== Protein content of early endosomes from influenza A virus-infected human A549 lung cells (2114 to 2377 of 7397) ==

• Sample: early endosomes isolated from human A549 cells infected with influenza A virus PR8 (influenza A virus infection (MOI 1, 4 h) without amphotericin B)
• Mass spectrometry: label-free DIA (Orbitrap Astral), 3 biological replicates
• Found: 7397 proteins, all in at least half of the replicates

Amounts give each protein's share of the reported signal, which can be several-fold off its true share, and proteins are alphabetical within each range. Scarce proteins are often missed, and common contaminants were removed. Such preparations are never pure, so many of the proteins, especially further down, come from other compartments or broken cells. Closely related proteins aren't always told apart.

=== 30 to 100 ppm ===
• AAAS, Aladin — annotated in: nucleus and nuclear pore complex
• ABCC5, ATP-binding cassette sub-family C member 5 — annotated in: basolateral cell membrane and Golgi
• ABCD3, ATP-binding cassette sub-family D member 3 — annotated in: peroxisome
• ABHD16A, Phosphatidylserine lipase ABHD16A — annotated in: membrane
• ABLIM1, Actin-binding LIM protein 1 — annotated in: cytoplasm and cytoskeleton
• ACAA1, 3-ketoacyl-CoA thiolase, peroxisomal — annotated in: peroxisome
• ADCY9, Adenylate cyclase type 9 — annotated in: cell membrane
• ADH5, Alcohol dehydrogenase class-3 — annotated in: cytoplasm
• ADRA1B, Alpha-1B adrenergic receptor — annotated in: nucleus and cell membrane
• AGPAT5, 1-acyl-sn-glycerol-3-phosphate acyltransferase epsilon — annotated in: endoplasmic reticulum and nucleus
• AIMP1, Aminoacyl tRNA synthase complex-interacting multifunctional protein 1 — annotated in: nucleus and cytoplasm
• AKR1A1, Aldo-keto reductase family 1 member A1 — annotated in: cytoplasm and cytosol
• ANLN, Anillin — annotated in: nucleus and cytoplasm
• ANXA6, Annexin A6 — annotated in: cytoplasm and melanosome
• AP3S1, AP-3 complex subunit sigma-1 — annotated in: Golgi and cytoplasmic vesicle membrane
• API5, Apoptosis inhibitor 5 — annotated in: nucleus and cytoplasm
• ARFRP1, ADP-ribosylation factor-related protein 1 — annotated in: Golgi
• ARHGAP12, Rho GTPase-activating protein 12
• ARHGEF12, Rho guanine nucleotide exchange factor 12 — annotated in: cytoplasm and membrane
• ARRDC3, Arrestin domain-containing protein 3 — annotated in: cytoplasm and cell membrane
• ARV1, Protein ARV1 — annotated in: endoplasmic reticulum
• ASNS, Asparagine synthetase [glutamine-hydrolyzing]
• ATP11A, Phospholipid-transporting ATPase IH — annotated in: cell membrane and early endosome
• B3GNT3, N-acetyllactosaminide beta-1,3-N-acetylglucosaminyltransferase 3 — annotated in: Golgi
• B7Z653, cDNA FLJ61657, highly similar to Band 4.1-like protein 1
• BAG6, Large proline-rich protein BAG6 — annotated in: cytoplasm and cytosol
• BCLAF1, Bcl-2-associated transcription factor 1 — annotated in: cytoplasm and nucleus
• C1S, Complement C1s subcomponent — annotated in: secreted and cell surface
• CAMK2D, Calcium/calmodulin-dependent protein kinase type II subunit delta — annotated in: cell membrane and sarcolemma
• CCDC124, Coiled-coil domain-containing protein 124 — annotated in: cytoplasm and cytoskeleton
• CDC42EP1, Cdc42 effector protein 1 — annotated in: endomembrane system and cytoplasm
• CELSR2, Cadherin EGF LAG seven-pass G-type receptor 2 — annotated in: cell membrane
• CHMP5, Charged multivesicular body protein 5 — annotated in: cytoplasm and cytosol
• CLGN, Calmegin — annotated in: endoplasmic reticulum
• CNNM2, Metal transporter CNNM2 — annotated in: cell membrane
• COA3, Cytochrome c oxidase assembly factor 3 homolog, mitochondrial — annotated in: mitochondrion
• COMMD3, COMM domain-containing protein 3 — annotated in: cytoplasm and nucleus
• COPS7A, COP9 signalosome complex subunit 7a — annotated in: cytoplasm and nucleus
• COX6C, Cytochrome c oxidase subunit 6C — annotated in: mitochondrion
• CPNE8, Copine-8
• CRKL, Crk-like protein
• CSE1L, Exportin-2 — annotated in: cytoplasm and nucleus
• CSK, Tyrosine-protein kinase CSK — annotated in: cytoplasm and cell membrane
• CYB561A3, Lysosomal membrane ascorbate-dependent ferrireductase CYB561A3 — annotated in: late endosome membrane and lysosome
• CYBC1, Cytochrome b-245 chaperone 1 — annotated in: endoplasmic reticulum
• CYP20A1, Cytochrome P450 20A1 — annotated in: membrane
• DAPK3, Death-associated protein kinase 3 — annotated in: nucleus and pml body
• DCBLD1, Discoidin, CUB and LCCL domain-containing protein 1 — annotated in: membrane
• DCTN1, Dynactin subunit 1 — annotated in: cytoplasm and cytoskeleton
• DCTN3, Dynactin subunit 3 — annotated in: cytoplasm and cytoskeleton
• DDX42, ATP-dependent RNA helicase DDX42 — annotated in: cytoplasm and nucleus
• DENR, Density-regulated protein — annotated in: cytoplasm
• DIAPH1, Protein diaphanous homolog 1 — annotated in: cell membrane and cell projection
• DKFZp686K101, Phosphoinositide phospholipase C
• DNAJC8, DnaJ homolog subfamily C member 8 — annotated in: nucleus
• DNM1, Dynamin-1 — annotated in: cell membrane and membrane
• DNM1L, Dynamin-1-like protein — annotated in: cytoplasm and cytosol
• DTD1, D-aminoacyl-tRNA deacylase 1 — annotated in: nucleus and cytoplasm
• DTX2, Probable E3 ubiquitin-protein ligase DTX2 — annotated in: cytoplasm and nucleus
• DYNC1LI2, Cytoplasmic dynein 1 light intermediate chain 2 — annotated in: cytoplasm and cytoskeleton
• EFCAB14, EF-hand calcium-binding domain-containing protein 14
• EFR3B, Protein EFR3 homolog B — annotated in: cell membrane and cytoplasm
• EHD4, EH domain-containing protein 4 — annotated in: early endosome membrane and recycling endosome membrane
• EIF1B/EIF1, Eukaryotic translation initiation factor 1b
• EIF4A3, Eukaryotic initiation factor 4A-III — annotated in: nucleus and cytoplasm
• EIF4B, Eukaryotic translation initiation factor 4B
• EMB, Embigin — annotated in: cell membrane and synapse
• ENPP1, Ectonucleotide pyrophosphatase/phosphodiesterase family member 1 — annotated in: cell membrane and basolateral cell membrane
• EPCAM, Epithelial cell adhesion molecule — annotated in: lateral cell membrane and cell junction
• EPN2, Epsin-2 — annotated in: cytoplasm and cytoplasmic vesicle
• EPS15L1, Epidermal growth factor receptor substrate 15-like 1 — annotated in: cell membrane and nucleus
• EXOC7, Exocyst complex component 7 — annotated in: cytoplasm and cytosol
• EXTL3, Exostosin-like 3 — annotated in: endoplasmic reticulum and Golgi
• FAM171A2, Protein FAM171A2 — annotated in: membrane
• FAM8A1, Protein FAM8A1 — annotated in: membrane
• FARSB, Phenylalanine--tRNA ligase beta subunit — annotated in: cytoplasm
• FAU, Ubiquitin-like FUBI-ribosomal protein eS30 fusion protein — annotated in: cytoplasm and nucleus
• FITM2, Acyl-coenzyme A diphosphatase FITM2 — annotated in: endoplasmic reticulum
• FKBP9, Peptidyl-prolyl cis-trans isomerase FKBP9 — annotated in: endoplasmic reticulum
• FLII, Protein flightless-1 homolog — annotated in: nucleus and cytoplasm
• FRMD6, FERM domain-containing protein 6 — annotated in: cytoplasm and cell membrane
• FURIN, Furin — annotated in: Golgi and cell membrane
• FYCO1, FYVE and coiled-coil domain-containing protein 1 — annotated in: cytoplasmic vesicle and autophagosome
• GCLC, Glutamate--cysteine ligase catalytic subunit
• GCN1, Stalled ribosome sensor GCN1 — annotated in: cytoplasm
• GHDC, GH3 domain-containing protein — annotated in: endoplasmic reticulum and nucleus
• GIPC1, PDZ domain-containing protein GIPC1 — annotated in: cytoplasm and membrane
• GLOD4, Glyoxalase domain-containing protein 4 — annotated in: mitochondrion
• GLRX, Glutaredoxin-1 — annotated in: cytoplasm
• GLUD1, Glutamate dehydrogenase 1, mitochondrial — annotated in: mitochondrion and endoplasmic reticulum
• GNAZ, Guanine nucleotide-binding protein G(z) subunit alpha — annotated in: membrane
• GNB4, Guanine nucleotide-binding protein subunit beta-4
• GOLGA3, Golgin subfamily A member 3 — annotated in: cytoplasm and Golgi
• GPHN, Gephyrin — annotated in: postsynaptic cell membrane and cell membrane
• GRHPR, Glyoxylate reductase/hydroxypyruvate reductase
• GSN, Gelsolin — annotated in: cytoplasm and cytoskeleton
• H1-10, Histone H1.10 — annotated in: nucleus and chromosome
• HADHA, Trifunctional enzyme subunit alpha, mitochondrial — annotated in: mitochondrion
• HADHB, Trifunctional enzyme subunit beta, mitochondrial — annotated in: mitochondrion and endoplasmic reticulum
• HAL, Histidine ammonia-lyase
• HDAC2, Histone deacetylase 2 — annotated in: nucleus and cytoplasm
• HEATR5B, HEAT repeat-containing protein 5B — annotated in: cytoplasm and perinuclear region
• HMGB3, High mobility group protein B3 — annotated in: nucleus and chromosome
• HNRNPR, Heterogeneous nuclear ribonucleoprotein R — annotated in: nucleus and microsome
• HSPA4L, Heat shock 70 kDa protein 4L — annotated in: cytoplasm and nucleus
• HUWE1, E3 ubiquitin-protein ligase HUWE1 — annotated in: cytoplasm and nucleus
• HYCC1, Hyccin — annotated in: cytoplasm and cytosol
• IDUA, Alpha-L-iduronidase — annotated in: lysosome
• ILVBL, 2-hydroxyacyl-CoA lyase 2 — annotated in: endoplasmic reticulum
• INF2, Inverted formin-2 — annotated in: cytoplasm and perinuclear region
• ITCH, E3 ubiquitin-protein ligase Itchy homolog — annotated in: cell membrane and cytoplasm
• ITM2B, Integral membrane protein 2B — annotated in: Golgi and cell membrane
• KCTD10, BTB/POZ domain-containing adapter for CUL3-mediated RhoA degradation protein 3 — annotated in: nucleus
• KHSRP, Far upstream element-binding protein 2 — annotated in: nucleus and cytoplasm
• KIAA0319L, Dyslexia-associated protein KIAA0319-like protein — annotated in: cytoplasmic granule membrane and Golgi
• KIAA1549, UPF0606 protein KIAA1549 — annotated in: membrane and cell projection
• KIF14, Kinesin-like protein KIF14 — annotated in: nucleus and cytoplasm
• L1CAM, Neural cell adhesion molecule L1 — annotated in: cell membrane and cell projection
• LARP4B, La-related protein 4B — annotated in: cytoplasm and cytosol
• LRFN1, Leucine-rich repeat and fibronectin type III domain-containing protein 1 — annotated in: membrane and synapse
• LRRC1, Leucine-rich repeat-containing protein 1 — annotated in: cytoplasm and membrane
• LRRC57, Leucine-rich repeat-containing protein 57 — annotated in: membrane
• LSM3, U6 snRNA-associated Sm-like protein LSm3 — annotated in: nucleus
• LTA4H, Leukotriene A-4 hydrolase — annotated in: cytoplasm
• LUM, Lumican — annotated in: secreted and extracellular space
• MAN1A1, Mannosyl-oligosaccharide 1,2-alpha-mannosidase IA — annotated in: Golgi
• MAP2K2, Dual specificity mitogen-activated protein kinase kinase 2 — annotated in: cytoplasm and membrane
• MARK3, MAP/microtubule affinity-regulating kinase 3 — annotated in: cell membrane and cell projection
• MARS1, Methionine--tRNA ligase, cytoplasmic — annotated in: cytoplasm and cytosol
• MGAT4B, Alpha-1,3-mannosyl-glycoprotein 4-beta-N-acetylglucosaminyltransferase B — annotated in: Golgi
• MICA, MHC class I polypeptide-related sequence A — annotated in: cell membrane and cytoplasm
• MICAL3, [F-actin]-monooxygenase MICAL3 — annotated in: cytoplasm and cell cortex
• MLH1, DNA mismatch repair protein Mlh1 — annotated in: nucleus and chromosome
• MLPH, Melanophilin — annotated in: cytoplasm
• MMP7, Matrilysin — annotated in: secreted and extracellular space
• MRPL45, Large ribosomal subunit protein mL45 — annotated in: mitochondrion
• MSMO1, Methylsterol monooxygenase 1 — annotated in: endoplasmic reticulum
• MTMR2, Phosphatidylinositol-3,5-bisphosphate 3-phosphatase MTMR2 — annotated in: cytoplasm and early endosome membrane
• MTMR6, Phosphatidylinositol-3,5-bisphosphate 3-phosphatase MTMR6 — annotated in: cytoplasm and endoplasmic reticulum
• MYH2, Myosin-2 — annotated in: cytoplasm and myofibril
• MYH4, Myosin-4 — annotated in: cytoplasm and myofibril
• MYO1D, Unconventional myosin-Id — annotated in: cytoplasm and perikaryon
• MYO5A, Unconventional myosin-Va
• NAGK, N-acetyl-D-glucosamine kinase
• NAT10, RNA cytidine acetyltransferase — annotated in: nucleus and nucleolus
• NEDD8, Ubiquitin-like protein NEDD8 — annotated in: nucleus
• NEMP1, Nuclear envelope integral membrane protein 1 — annotated in: nucleus
• NF1, Neurofibromin — annotated in: nucleus and nucleolus
• NKD1, Protein naked cuticle homolog 1 — annotated in: cell membrane and cytoplasm
• NME3, Nucleoside diphosphate kinase 3 — annotated in: mitochondrion and cytoplasm
• NNMT, Nicotinamide N-methyltransferase — annotated in: cytoplasm
• NOP58, Nucleolar protein 58 — annotated in: nucleus and nucleolus
• NOTCH2, Neurogenic locus notch homolog protein 2 — annotated in: cell membrane and nucleus
• NRG1, Pro-neuregulin-1, membrane-bound isoform — annotated in: cell membrane and secreted
• NTPCR, Cancer-related nucleoside-triphosphatase
• NUDCD1, NudC domain-containing protein 1 — annotated in: cytoplasm and nucleus
• NUP210, Nuclear pore membrane glycoprotein 210 — annotated in: nucleus and nuclear pore complex
• OAS3, 2'-5'-oligoadenylate synthase 3 — annotated in: cytoplasm and nucleus
• OSBPL9, Oxysterol-binding protein-related protein 9 — annotated in: late endosome membrane and Golgi
• OTUB1, Ubiquitin thioesterase OTUB1 — annotated in: cytoplasm
• PAF1, RNA polymerase II-associated factor 1 homolog — annotated in: nucleus
• PARVA, Alpha-parvin — annotated in: cell junction and focal adhesion
• PHLDB2, Pleckstrin homology-like domain family B member 2 — annotated in: cytoplasm and cell cortex
• PI4K2B, Phosphatidylinositol 4-kinase type 2-beta — annotated in: cytoplasm and cytosol
• PIGR, Polymeric immunoglobulin receptor — annotated in: cell membrane and secreted
• PIK3C3, Phosphatidylinositol 3-kinase catalytic subunit type 3 — annotated in: midbody and late endosome
• PIK3R4, Phosphoinositide 3-kinase regulatory subunit 4 — annotated in: late endosome and cytoplasmic vesicle
• PLCB3, 1-phosphatidylinositol 4,5-bisphosphate phosphodiesterase beta-3 — annotated in: cytoplasm and membrane
• PLCXD1, PI-PLC X domain-containing protein 1 — annotated in: cytoplasm
• PPP1R16A, Protein phosphatase 1 regulatory subunit 16A — annotated in: cell membrane
• PPP6C, Serine/threonine-protein phosphatase 6 catalytic subunit — annotated in: mitochondrion and cytoplasm
• PRKACB, cAMP-dependent protein kinase catalytic subunit beta — annotated in: cytoplasm and cell membrane
• PRKAG1, 5'-AMP-activated protein kinase subunit gamma-1
• PSMB8, Proteasome subunit beta type-8 — annotated in: cytoplasm and nucleus
• PSMD12, 26S proteasome non-ATPase regulatory subunit 12
• PSMD6, 26S proteasome non-ATPase regulatory subunit 6
• PTK2, Focal adhesion kinase 1 — annotated in: cell junction and focal adhesion
• PUF60, Poly(U)-binding-splicing factor PUF60 — annotated in: nucleus
• PURA, Transcriptional activator protein Pur-alpha — annotated in: nucleus
• PXMP2, Peroxisomal membrane protein 2 — annotated in: peroxisome
• Q59E97, Galectin
• Q9P0C9, HSPC107
• RAB1B, Ras-related protein Rab-1B — annotated in: cytoplasm and membrane
• RAB26, Ras-related protein Rab-26 — annotated in: Golgi and cytoplasmic vesicle
• RAB2B, Ras-related protein Rab-2B — annotated in: cell membrane and endoplasmic reticulum
• RAB43, Ras-related protein Rab-43 — annotated in: cytoplasmic vesicle and phagosome
• RANBP1, Ran-specific GTPase-activating protein
• RANGAP1, Ran GTPase-activating protein 1 — annotated in: cytoplasm and nucleus
• RBM25, RNA-binding protein 25 — annotated in: nucleus and cytoplasm
• RBM4, RNA-binding protein 4 — annotated in: nucleus and nucleolus
• RDH10, Retinol dehydrogenase 10 — annotated in: microsome membrane and endoplasmic reticulum
• RFTN1, Raftlin — annotated in: cell membrane and cytoplasm
• RHOT2, Mitochondrial Rho GTPase 2 — annotated in: mitochondrion
• RNF13, E3 ubiquitin-protein ligase RNF13 — annotated in: endoplasmic reticulum and late endosome membrane
• RNPEP, Aminopeptidase B — annotated in: secreted
• RNPS1, RNA-binding protein with serine-rich domain 1 — annotated in: nucleus and cytoplasm
• RO60, RNA-binding protein RO60 — annotated in: cytoplasm
• ROCK1, Rho-associated protein kinase 1 — annotated in: cytoplasm and cytoskeleton
• RPS24, Small ribosomal subunit protein eS24 — annotated in: cytoplasm and nucleus
• RPTOR, Regulatory-associated protein of mTOR — annotated in: lysosome and cytoplasm
• RSL1D1, Ribosomal L1 domain-containing protein 1 — annotated in: nucleus and nucleolus
• SCYL3, Protein-associating with the carboxyl-terminal domain of ezrin — annotated in: cytoplasm and Golgi
• SDHB, Succinate dehydrogenase [ubiquinone] iron-sulfur subunit, mitochondrial — annotated in: mitochondrion
• SEC24A, Protein transport protein Sec24A — annotated in: cytoplasmic vesicle and copii-coated vesicle membrane
• SF3A1, Splicing factor 3A subunit 1 — annotated in: nucleus
• SGTA, Small glutamine-rich tetratricopeptide repeat-containing protein alpha — annotated in: cytoplasm and nucleus
• SIAE, Sialate O-acetylesterase — annotated in: lysosome and cytoplasm
• SIL1, Nucleotide exchange factor SIL1 — annotated in: endoplasmic reticulum
• SLC1A4, Neutral amino acid transporter A — annotated in: membrane and melanosome
• SLC22A23, Solute carrier family 22 member 23 — annotated in: membrane
• SLC2A6, Solute carrier family 2, facilitated glucose transporter member 6 — annotated in: lysosome
• SLC5A3, Sodium/myo-inositol cotransporter — annotated in: apical cell membrane and basolateral cell membrane
• SLC6A15, Sodium-dependent neutral amino acid transporter B(0)AT2 — annotated in: membrane
• SLC9A1, Sodium/hydrogen exchanger 1 — annotated in: cell membrane and basolateral cell membrane
• SMC3, Structural maintenance of chromosomes protein 3 — annotated in: nucleus and chromosome
• SREBF1, Sterol regulatory element-binding protein 1 — annotated in: endoplasmic reticulum and Golgi
• SRGN, Serglycin — annotated in: cytoplasmic granule and cytolytic granule
• SRPRB, Signal recognition particle receptor subunit beta — annotated in: endoplasmic reticulum
• SSBP1, Single-stranded DNA-binding protein, mitochondrial — annotated in: mitochondrion
• ST6GALNAC4, Alpha-N-acetyl-neuraminyl-2,3-beta-galactosyl-1,3-N-acetyl-galactosaminide alpha-2,6-sialyltransferase — annotated in: Golgi
• STAU1, Double-stranded RNA-binding protein Staufen homolog 1 — annotated in: cytoplasm and rough endoplasmic reticulum
• STX3, Syntaxin-3 — annotated in: apical cell membrane and nucleus
• STXBP4, Syntaxin-binding protein 4 — annotated in: cytoplasm
• SVIL, Supervillin — annotated in: cell membrane and cytoplasm
• TANC2, Protein TANC2 — annotated in: cell projection and dendritic spine
• TARDBP, TAR DNA-binding protein 43 — annotated in: nucleus and cytoplasm
• TBC1D24, TBC1 domain family member 24 — annotated in: cell membrane and cytoplasm
• TBCA, Tubulin-specific chaperone A — annotated in: cytoplasm and cytoskeleton
• THBD, Thrombomodulin — annotated in: membrane
• THY1, Thy-1 membrane glycoprotein — annotated in: cell membrane
• TMC6, Transmembrane channel-like protein 6 — annotated in: endoplasmic reticulum and Golgi
• TMEM168, Transmembrane protein 168 — annotated in: nucleus
• TMEM245, Transmembrane protein 245 — annotated in: membrane
• TNFRSF1A, Tumor necrosis factor receptor superfamily member 1A — annotated in: cell membrane and Golgi
• TNFSF9, Tumor necrosis factor ligand superfamily member 9 — annotated in: membrane
• TNS4, Tensin-4 — annotated in: cell junction and focal adhesion
• TOM1, Target of Myb1 membrane trafficking protein — annotated in: cytoplasm and endosome membrane
• TOM1L2, TOM1-like protein 2
• TOP2A, DNA topoisomerase 2-alpha — annotated in: cytoplasm and nucleus
• TPM2, Tropomyosin beta chain — annotated in: cytoplasm and cytoskeleton
• TPP1, Tripeptidyl-peptidase 1 — annotated in: lysosome and melanosome
• TPR, Nucleoprotein TPR — annotated in: nucleus and nuclear pore complex
• TRAPPC4, Trafficking protein particle complex subunit 4 — annotated in: postsynaptic cell membrane and Golgi
• TRIM32, E3 ubiquitin-protein ligase TRIM32 — annotated in: cytoplasm and mitochondrion
• TRIP11, Thyroid receptor-interacting protein 11 — annotated in: Golgi and cytoplasm
• TRMT112, Multifunctional methyltransferase subunit TRM112-like protein — annotated in: nucleus and nucleoplasm
• TSPAN4, Tetraspanin-4 — annotated in: cell membrane
• TSR1, Pre-rRNA-processing protein TSR1 homolog — annotated in: nucleus and nucleolus
• TXNDC15, Thioredoxin domain-containing protein 15 — annotated in: cell projection and cilium membrane
• UBE2I, SUMO-conjugating enzyme UBC9 — annotated in: nucleus and cytoplasm
• UFL1, E3 UFM1-protein ligase 1 — annotated in: endoplasmic reticulum and cytoplasm
• UGCG, Ceramide glucosyltransferase — annotated in: Golgi
• UNC45A, Protein unc-45 homolog A — annotated in: cytoplasm and perinuclear region
• UQCRC2, Cytochrome b-c1 complex subunit 2, mitochondrial — annotated in: mitochondrion
• UST, Uronyl 2-sulfotransferase — annotated in: Golgi
• VAMP8, Vesicle-associated membrane protein 8 — annotated in: lysosome and early endosome membrane
• VBP1, Prefoldin subunit 3 — annotated in: cytoplasm and nucleus
• VEZT, Vezatin — annotated in: cell membrane and cell projection
• VPS18, Vacuolar protein sorting-associated protein 18 homolog — annotated in: late endosome membrane and lysosome
• VPS4B, Vacuolar protein sorting-associated protein 4B — annotated in: late endosome membrane
• WASH3P/WASH2P, Putative WAS protein family homolog 3 — annotated in: early endosome and early endosome membrane
• WDR11, WD repeat-containing protein 11 — annotated in: cytoplasm and cytoskeleton
• WDR91, WD repeat-containing protein 91 — annotated in: early endosome membrane and late endosome membrane
• ZDHHC6, Palmitoyltransferase ZDHHC6 — annotated in: endoplasmic reticulum